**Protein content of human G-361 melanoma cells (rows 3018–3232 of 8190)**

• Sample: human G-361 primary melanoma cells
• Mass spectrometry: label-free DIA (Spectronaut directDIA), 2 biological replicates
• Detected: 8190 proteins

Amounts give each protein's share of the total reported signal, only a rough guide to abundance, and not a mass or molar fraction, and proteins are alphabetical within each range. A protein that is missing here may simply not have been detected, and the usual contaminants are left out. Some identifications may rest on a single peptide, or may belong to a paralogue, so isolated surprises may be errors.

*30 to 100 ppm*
• ABCC1
• ACOX1
• ACP2
• ADD3
• AGL
• AKAP12
• ALG5
• ANAPC1
• APH1A
• ARFGEF1
• ARK2N
• ARMC6
• ASB15
• ASCC2
• ASDURF
• ASPH
• ATP13A1
• ATRAID
• BMS1
• C4BPA
• CDC26
• CDC27
• CDK2AP1/CDK2AP2
• CDK7
• CERT1
• CHD8
• CHID1
• CHMP3
• CIAO2A
• COA3
• COG5
• COQ8B
• CTRB1/CTRB2
• CUSTOS
• CYB561A3
• CYSTM1
• DCAF7
• DCTN6
• DDRGK1
• DDX10
• DDX31
• DDX41
• DECR2
• DHRS11
• DHRS7
• DHX33
• DMAC1
• DRG2
• EFL1
• EMC3
• ENOSF1
• ERLEC1
• ERMP1
• EXOC1
• EXOC6B
• EXOC7
• EXOSC10
• FAM184B
• FAM20C
• FHL2
• FNDC3A
• FRG2
• FUNDC2
• GALNT7
• GCA
• GMDS
• GNPTG
• GOLGA1
• GOPC
• GOT1L1
• GSK3A
• GTPBP10
• HERC4
• IFT25
• IMPACT
• INPP4B
• INTS13
• INTS3
• IRGQ
• ITGA7
• ITM2C
• JAGN1
• KIF5C
• L2HGDH
• LARS2
• LEO1
• LIMS1
• LRBA
• LRRC40
• LRSAM1
• LUZP1
• LZTS1
• MAD1L1
• MAN1B1
• MCAT
• MEA1
• MED15
• METAP1
• MFN1
• MGME1
• MIPEP
• MMS19
• MPG
• MPV17
• MREG
• MRPL27
• MRPL54
• MSH3
• MT-CO1
• MT-ND2
• MTA1
• MTIF2
• MYO10
• MYO1E
• NAA11
• NAGA
• NCAPD2
• NCAPG
• NDUFAF4
• NECAP1
• NEK9
• NELFB
• NELFCD
• NME3
• NOC3L
• NOP53
• NPEPL1
• NR4A3
• NSUN4
• NT5C3A
• NVL
• OSBPL1A
• OSGEP
• OTUD6B
• OTULIN
• OXSM
• PACS1
• PAN2
• PDLIM7
• PEF1
• PFKFB2
• PHC3
• PHF14
• PKIG
• PLD2
• POFUT1
• POLE3
• POLR1E
• POLR2M
• PPAN
• PPP2R5C
• PPP6R2
• PPWD1
• PREPL
• PRKAG1
• PSMB8
• PTRHD1
• PUM1
• PYCR3
• RAB11A
• RAB8A
• RASSF1
• RBM15
• RBM34
• RBMXL1
• REXO4
• RFC5
• RPAP3
• RPL37
• RPS6KA3
• RRM2
• RUNX3
• SEC62
• SELENOF
• SLC27A4
• SLC35B3
• SLC35F6
• SLC43A3
• SNRPB2
• SRA1
• SRBD1
• STX12
• STX3
• STXBP3
• SYTL5
• TACO1
• TAGLN3
• TBC1D17
• TBCC
• THOC5
• TMEM115
• TMEM30A
• TMEM38B
• TRIM21
• TRIM3
• TRIM4
• TRIP10
• TSPAN6
• TSR3
• UBE2A
• UBE4A
• UBL7
• UQCR11
• URI1
• USP44
• VPS18
• VPS33A
• VPS51
• WASHC2C
• WASHC3
• WASHC5
• XPO4
• YTHDC1
• YY1
• ZPR1